S-formylglutathione hydrolase (Esd), Mus musculus (entries 1 to 274 of 548)

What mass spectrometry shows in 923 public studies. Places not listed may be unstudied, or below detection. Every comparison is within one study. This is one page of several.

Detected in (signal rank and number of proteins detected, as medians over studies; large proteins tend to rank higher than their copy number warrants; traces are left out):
Pfa1 embryonic fibroblasts | no. 31 of 1900 (1 study)
cultured microglia | no. 61 of 7000 (1 study)
C2C12 cells | no. 77 of 7200 (1 study)
tenocytes | no. 84 of 6200 (1 study)
bone marrow-derived macrophages (Mus musculus with Mycobacterium avium) | no. 52 of 2100 (1 study)
bEnd.3 cells | no. 90 of 5300 (2 studies, 36 to 140)
pericytes | no. 90 of 5000 (1 study)
Pfa1 cells | no. 91 of 4100 (1 study)
osteoclasts | no. 85 of 3400 (1 study)
bone marrow-derived macrophages | no. 87 of 3600 (13 studies, middle half 68 to 130)
preosteoclasts | no. 110 of 5600 (1 study)
immortalized macrophages | no. 91 of 3400 (2 studies, 7 to 180)
reprogrammed hepatocytes | no. 100 of 3800 (1 study)
RAW264.7 cells (Mus musculus with Streptococcus suis) | no. 96 of 2800 (1 study)
lung fibroblasts | no. 150 of 7100 (1 study)
spinal cord macrophages | no. 170 of 8400 (1 study)
calvarial osteoblasts | no. 140 of 4800 (1 study)
iKras PDAC cells | no. 150 of 5100 (1 study)
NIH-3T3 cells | no. 130 of 4100 (10 studies, middle half 92 to 220)
E0771 cells | no. 170 of 6000 (1 study)
small cell lung cancer cells | no. 170 of 5700 (1 study)
nucleus pulposus | no. 150 of 4300 (1 study)
liver sinusoidal endothelial cells | no. 190 of 6500 (1 study)
CT26 cells | no. 110 of 2100 (1 study)
pulmonary artery smooth muscle cells | no. 110 of 2200 (1 study)
immortalized bone marrow-derived macrophages | no. 160 of 4400 (5 studies, 150 to 450)
kidney | no. 170 of 4600 (29 studies, middle half 130 to 280)
cancer-associated fibroblasts | no. 180 of 5500 (1 study)
BV-2 cells | no. 190 of 6000 (5 studies, 79 to 780)
C2C12 myotubes | no. 150 of 3700 (4 studies, 75 to 1100)
primary myoblasts | no. 180 of 5000 (2 studies, 66 to 300)
bone marrow-derived dendritic cells | no. 140 of 2900 (2 studies, 77 to 210)
kidney (Mus musculus with Mouse kidney parvovirus) | no. 120 of 2100 (1 study)
MPC3 cells | no. 140 of 2500 (1 study)
macrophages | no. 220 of 5500 (2 studies, 140 to 290)
stomach | no. 270 of 7700 (3 studies, 260 to 530)
monocytic MDSCs | no. 130 of 1900 (1 study)
embryonic fibroblasts | no. 220 of 4800 (26 studies, middle half 130 to 390)
large intestine | no. 270 of 7300 (1 study)
lymph node fibroblastic reticular cells | no. 170 of 2800 (1 study)
alveolar macrophages | no. 210 of 4000 (1 study)
glomeruli | no. 330 of 9700 (1 study)
TtT/GF cells | no. 150 of 2000 (1 study)
Hepa 1-6 cells | no. 270 of 6100 (2 studies, 200 to 340)
C2C12 myoblasts | no. 140 of 1700 (1 study)
Hoxb8-derived macrophages | no. 240 of 4300 (1 study)
IMG microglial cells | no. 320 of 7700 (2 studies, 270 to 380)
peripheral nerve | no. 200 of 2900 (1 study)
cortical astrocytes | no. 230 of 3900 (2 studies, 83 to 380)
saliva | no. 200 of 2700 (1 study)
gonadal white adipocytes | no. 340 of 7600 (1 study)
kidney tubules | no. 320 of 6100 (2 studies, 280 to 360)
kidney cortex | no. 170 of 1700 (2 studies, 100 to 240)
muscle stem cells | no. 320 of 5900 (2 studies, 170 to 470)
cortico-hippocampal neurons | no. 260 of 3800 (1 study)
bone marrow-derived dendritic cells (Mus musculus with Murine coronavirus) | no. 220 of 2600 (1 study)
AML12 cells | no. 270 of 4100 (3 studies, 140 to 310)
spleen T cells | no. 250 of 3300 (1 study)
small intestine | no. 320 of 5200 (3 studies, 120 to 790)
left atrium | no. 320 of 5300 (2 studies, 310 to 330)
liver | no. 290 of 4300 (99 studies, middle half 200 to 420)
RAW264.7 cells | no. 280 of 3800 (6 studies, 120 to 570)
cardiac endothelial cells | no. 210 of 2100 (1 study)
thymus | no. 410 of 7800 (3 studies, 380 to 540)
rectus femoris muscle | no. 240 of 2700 (1 study)
right atrium | no. 350 of 5500 (2 studies, 320 to 380)
cortical thymic epithelial cells | no. 260 of 2900 (1 study)
gastrocnemius muscle | no. 250 of 2700 (7 studies, 110 to 610)
pancreatic islets | no. 360 of 5500 (7 studies, 190 to 680)
pancreas | no. 340 of 4800 (4 studies, 250 to 560)
Paneth cells | no. 340 of 4600 (1 study)
peritoneal macrophages | no. 410 of 6800 (1 study)
gonadal adipose tissue | no. 410 of 6400 (1 study)
Paneth cells (Mus musculus with Salmonella enterica) | no. 350 of 4600 (1 study)
glomerulus | no. 330 of 4200 (5 studies, 190 to 1200)
cecum | no. 330 of 4200 (1 study)
J774A.1 cells | no. 400 of 5900 (1 study)
marginal zone B cells | no. 370 of 4900 (1 study)
splenic marginal zone B cells | no. 370 of 4900 (1 study)
primary neurons | no. 390 of 5000 (2 studies, 230 to 550)
adipose tissue | no. 440 of 6500 (1 study)
microglia | no. 410 of 5600 (10 studies, middle half 350 to 530)
lung adenocarcinoma cells | no. 410 of 5500 (1 study)
skin fibroblasts | no. 410 of 5400 (1 study)
mammary tumor cells | no. 290 of 2800 (2 studies, 140 to 440)
sciatic nerve | no. 420 of 5500 (6 studies, 210 to 580)
spleen | no. 440 of 6100 (13 studies, middle half 360 to 540)
peritoneal mast cells | no. 390 of 4700 (1 study)
splenic red pulp macrophages | no. 460 of 6400 (1 study)
primary hepatocytes | no. 410 of 4900 (2 studies, 71 to 740)
ovary | no. 480 of 6900 (2 studies, 300 to 670)
subcutaneous white adipose tissue | no. 470 of 6100 (3 studies, 440 to 690)
left ventricle | no. 410 of 4600 (7 studies, 120 to 1300)
N9 microglia | no. 480 of 6300 (1 study)
mini-oocytes | no. 480 of 6000 (1 study)
anterior presomitic mesoderm | no. 530 of 7500 (1 study)
embryonic cerebral cortex | no. 480 of 6200 (2 studies, 380 to 580)
lung tumor-derived cells | no. 260 of 1800 (1 study)
epididymal white adipose tissue | no. 430 of 4800 (5 studies, 250 to 770)
thoracic aorta | no. 410 of 4400 (2 studies, 340 to 480)
kidney abscess (Mus musculus with Staphylococcus aureus) | no. 290 of 2100 (1 study)
CD4+ T cells | no. 490 of 6100 (9 studies, middle half 450 to 590)
natural killer cells | no. 430 of 4600 (1 study)
GT1-7 cells | no. 380 of 3700 (1 study)
lineage-negative bone marrow cells | no. 400 of 4000 (1 study)
kidney glomerulus | no. 600 of 8800 (1 study)
lung | no. 450 of 5000 (22 studies, middle half 400 to 630)
somites | no. 560 of 7500 (1 study)
granulosa cells | no. 360 of 3200 (1 study)
cortical neurons (Mus musculus with West Nile virus) | no. 450 of 4800 (1 study)
RIL-175 cells | no. 280 of 1900 (1 study)
pancreatic cancer organoids | no. 470 of 5100 (1 study)
dorsal root ganglion | no. 580 of 7900 (3 studies, 180 to 1400)
activated B cells | no. 580 of 7800 (2 studies, 530 to 630)
CLU177 cells | no. 420 of 4100 (1 study)
bone marrow inflammatory monocytes | no. 540 of 6700 (1 study)
3T3-L1 adipocytes | no. 360 of 3000 (1 study)
γδT17 cells | no. 520 of 6100 (1 study)
hematopoietic progenitor cells | no. 540 of 6600 (1 study)
neural retina | no. 520 of 6200 (2 studies, 390 to 660)
intestinal epithelial cells | no. 570 of 7300 (1 study)
LM3 cells | no. 510 of 5800 (1 study)
posterior presomitic mesoderm | no. 580 of 7400 (1 study)
podocytes | no. 510 of 5500 (2 studies, 360 to 660)
prostate | no. 380 of 3100 (2 studies, 300 to 460)
skeletal muscle | no. 390 of 3200 (17 studies, middle half 280 to 700)
colon | no. 410 of 3300 (12 studies, middle half 360 to 550)
spleen B cells | no. 540 of 5900 (2 studies, 410 to 680)
preMegE bone marrow progenitors | no. 460 of 4200 (1 study)
colon (Mus musculus with Citrobacter rodentium) | no. 490 of 4700 (1 study)
leukemia stem cells | no. 560 of 6100 (2 studies, 420 to 710)
heart infarct border zone | no. 390 of 2900 (1 study)
spinal cord | no. 420 of 3300 (6 studies, 210 to 1000)
aorta | no. 380 of 2800 (6 studies, 170 to 650)
heart | no. 430 of 3400 (37 studies, middle half 350 to 580)
tibialis anterior muscle | no. 320 of 1900 (4 studies, 120 to 510)
retinal progenitor cells | no. 510 of 4700 (1 study)
abscess interface (Mus musculus with Staphylococcus aureus) | no. 350 of 2200 (1 study)
lung neutrophils | no. 470 of 4000 (2 studies, 340 to 610)
CD8+ T cells | no. 610 of 6500 (15 studies, middle half 530 to 860)
Hoxb8-derived neutrophils | no. 470 of 3900 (1 study)
right ventricle | no. 520 of 4800 (4 studies, 330 to 710)
blood progenitor cells | no. 690 of 8300 (1 study)
cortex | no. 440 of 3400 (4 studies, 300 to 1000)
intestinal organoids | no. 520 of 4600 (3 studies, 300 to 550)
cochlea | no. 280 of 1300 (1 study)
cardiac outflow tract | no. 610 of 6200 (1 study)
activated splenocytes | no. 550 of 5000 (1 study)
MEF cells | no. 550 of 5100 (1 study)
liver endothelial cells | no. 500 of 4100 (1 study)
distal colon | no. 600 of 6000 (1 study)
cortical cultures (Mus musculus with Human alphaherpesvirus 1) | no. 500 of 4100 (1 study)
astrocytes | no. 650 of 6800 (2 studies, 170 to 1100)
soleus muscle | no. 470 of 3500 (8 studies, middle half 370 to 520)
T cells | no. 560 of 5100 (4 studies, 480 to 2000)
extensor digitorum longus muscle | no. 460 of 3400 (2 studies, 370 to 560)
cortical cultures | no. 520 of 4200 (1 study)
muscle satellite cells | no. 420 of 2700 (1 study)
muscle | no. 480 of 3500 (2 studies, 460 to 490)
proximal colon | no. 620 of 5900 (1 study)
reticulocytes | no. 360 of 2000 (1 study)
Hoxb8-FL cells | no. 410 of 2600 (1 study)
preCFU-E bone marrow progenitors | no. 540 of 4400 (1 study)
hepatoma cells | no. 750 of 8600 (1 study)
sperm | no. 530 of 4200 (3 studies, 470 to 1100)
bone marrow | no. 540 of 4400 (4 studies, 390 to 650)
synovial fluid | no. 360 of 2000 (1 study)
NCU10K cells | no. 490 of 3600 (1 study)
subcutaneous adipose tissue | no. 650 of 6200 (2 studies, 380 to 910)
cone photoreceptors | no. 280 of 1100 (1 study)
jejunum | no. 560 of 4500 (4 studies, 380 to 820)
intestine | no. 650 of 6000 (4 studies, 360 to 990)
MIN6 cells | no. 630 of 5600 (2 studies, 490 to 760)
lens | no. 460 of 3100 (2 studies, 360 to 570)
peritoneal exudate cells | no. 580 of 4700 (1 study)
MutuDC cells | no. 680 of 6400 (1 study)
brown adipose tissue | no. 520 of 3800 (12 studies, middle half 450 to 610)
round spermatids | no. 610 of 5200 (1 study)
heart left ventricle | no. 400 of 2200 (7 studies, 240 to 1900)
small intestine epithelium | no. 550 of 4200 (2 studies, 470 to 640)
cytotoxic T cells | no. 690 of 6600 (5 studies, 600 to 1000)
plantaris muscle | no. 150 of 300 (1 study)
brain endothelial cells | no. 560 of 4300 (5 studies, 280 to 870)
T-cell blasts | no. 560 of 4100 (1 study)
fetal liver HSPCs | no. 540 of 3800 (1 study)
BMA3.1A7 cells | no. 650 of 5500 (1 study)
testis | no. 640 of 5200 (9 studies, middle half 540 to 920)
cortical projection neurons | no. 340 of 1400 (1 study)
rod photoreceptors | no. 290 of 1100 (1 study)
pancreatic cancer cells | no. 750 of 7100 (1 study)
hepatocellular carcinoma tumor | no. 300 of 1100 (1 study)
corpus callosum | no. 650 of 5100 (2 studies, 540 to 750)
lens fiber cells | no. 440 of 2300 (1 study)
triceps brachii muscle | no. 410 of 2000 (1 study)
gonadal white adipose tissue | no. 300 of 1000 (1 study)
somatosensory cortex | no. 150 of 250 (1 study)
neural progenitor cells | no. 630 of 4600 (2 studies, 290 to 980)
aortic root | no. 460 of 2400 (1 study)
blood myeloid cells | no. 730 of 6000 (1 study)
splenic CD4+ T cells | no. 390 of 1700 (1 study)
head | no. 720 of 5800 (1 study)
quadriceps muscle | no. 530 of 3100 (3 studies, 290 to 1600)
bone marrow monocytes | no. 610 of 4100 (1 study)
naive CD8+ T cells | no. 660 of 4700 (2 studies, 580 to 730)
hematopoietic stem cells | no. 680 of 4900 (2 studies, 650 to 720)
LSK hematopoietic stem and progenitor cells | no. 380 of 1500 (1 study)
bone marrow pro/pre-B cells | no. 630 of 4200 (1 study)
ventral tegmental area | no. 560 of 3200 (1 study)
AML cells | no. 730 of 5600 (1 study)
CGR8 cells | no. 760 of 6000 (1 study)
spinal cord neural stem cells | no. 720 of 5400 (1 study)
striatum | no. 680 of 4700 (11 studies, middle half 530 to 1100)
cortical neurons | no. 690 of 4900 (9 studies, middle half 530 to 1100)
olfactory bulb | no. 600 of 3600 (3 studies, 500 to 1300)
B cells | no. 780 of 6000 (3 studies, 410 to 2000)
retina | no. 550 of 3000 (16 studies, middle half 460 to 680)
embryo head | no. 870 of 7400 (1 study)
hypothalamus | no. 640 of 3900 (9 studies, middle half 410 to 920)
inhibitory forebrain neurons | no. 630 of 3800 (1 study)
LLC cells | no. 750 of 5500 (1 study)
mIMCD-3 cells | no. 740 of 5100 (2 studies, 490 to 990)
colon tuft cells | no. 300 of 830 (1 study)
Y1 cells | no. 610 of 3400 (1 study)
pancreatic epithelial cells | no. 780 of 5400 (1 study)
hepatocytes | no. 640 of 3600 (6 studies, 51 to 1900)
bone marrow neutrophils | no. 670 of 4000 (3 studies, 490 to 760)
visceral adipose tissue | no. 860 of 6300 (2 studies, 350 to 1400)
colon crypt stem cells | no. 430 of 1600 (1 study)
hippocampus | no. 690 of 4100 (46 studies, middle half 530 to 970)
B16-F10 cells | no. 930 of 7400 (1 study)
naive CD4+ T cells | no. 600 of 3100 (3 studies, 550 to 2400)
ventral mesencephalon | no. 420 of 1500 (1 study)
neocortex | no. 790 of 5100 (1 study)
Th17 cells | no. 610 of 3100 (1 study)
Ba/F3 cells | no. 770 of 4900 (3 studies, 520 to 1200)
bronchoalveolar lavage fluid | no. 480 of 1900 (2 studies, 380 to 580)
oocytes | no. 590 of 2800 (6 studies, 300 to 870)
medial prefrontal cortex | no. 540 of 2400 (1 study)
neural stem cells | no. 660 of 3600 (4 studies, 410 to 1000)
brain | no. 740 of 4400 (44 studies, middle half 510 to 1100)
brainstem | no. 790 of 5000 (2 studies, 520 to 1100)
medial forebrain bundle | no. 430 of 1500 (1 study)
suprachiasmatic nucleus | no. 440 of 1500 (1 study)
nucleus accumbens | no. 470 of 1700 (4 studies, 310 to 640)
diaphragm | no. 910 of 6100 (1 study)
blood basophils | no. 710 of 3700 (1 study)
cerebral cortex | no. 780 of 4400 (16 studies, middle half 670 to 1000)
submandibular gland | no. 730 of 3900 (1 study)
paw skin | no. 980 of 6900 (2 studies, 680 to 1300)
colon secretory progenitor cells | no. 400 of 1100 (1 study)
skin | no. 610 of 2600 (4 studies, 360 to 840)
fibroblasts | no. 950 of 6400 (2 studies, 420 to 1500)
cerebellum | no. 710 of 3500 (12 studies, middle half 550 to 790)
kidney medullary cells | no. 780 of 4200 (1 study)
forepaw | no. 720 of 3500 (1 study)
glomerular endothelial cells | no. 770 of 4000 (1 study)
germinal vesicle oocytes | no. 750 of 3800 (2 studies, 670 to 830)
skeletal muscle fibers | no. 500 of 1700 (2 studies, 280 to 720)
type II pneumocytes | no. 490 of 1600 (1 study)
embryo | no. 900 of 5400 (2 studies, 820 to 980)
cardiomyocytes | no. 530 of 1800 (3 studies, 490 to 640)
caudate putamen | no. 480 of 1500 (1 study)
aortic arch | no. 550 of 1900 (2 studies, 480 to 620)
urine | no. 320 of 640 (3 studies, 280 to 410)
colon absorptive progenitor cells | no. 510 of 1600 (1 study)
MII oocytes | no. 920 of 5200 (3 studies, 750 to 2100)
mesangial cells | no. 780 of 3500 (1 study)
MH22a cells | no. 1100 of 6300 (1 study)
B16 cells | no. 990 of 5600 (1 study)
neuroblastoma tumor | no. 1200 of 8200 (2 studies, 1100 to 1300)
tear fluid | no. 480 of 1300 (2 studies, 440 to 520)
ascites | no. 510 of 1500 (2 studies, 400 to 620)
forebrain | no. 920 of 4700 (2 studies, 510 to 1300)
tail tendon | no. 660 of 2300 (1 study)